Title: Danio rerio chd3 Chromodomain-helicase-DNA-binding protein 3 isoform X3

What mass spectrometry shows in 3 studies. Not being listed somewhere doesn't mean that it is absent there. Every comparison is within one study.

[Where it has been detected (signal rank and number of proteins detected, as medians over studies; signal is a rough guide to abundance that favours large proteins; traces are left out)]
- embryo | no. 1500 of 7700 (1 study)
- larva | no. 2800 of 6000 (1 study)

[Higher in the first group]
- zebrafish PAC2 embryonic cell line cultured cells; day 28 (late stationary phase) vs day 4 (early exponential phase): 4.9× (n=3)
- zebrafish PAC2 embryonic cell line cultured cells; day 18 (early stationary phase) vs day 7 (mid-exponential phase): 3.3× (n=3)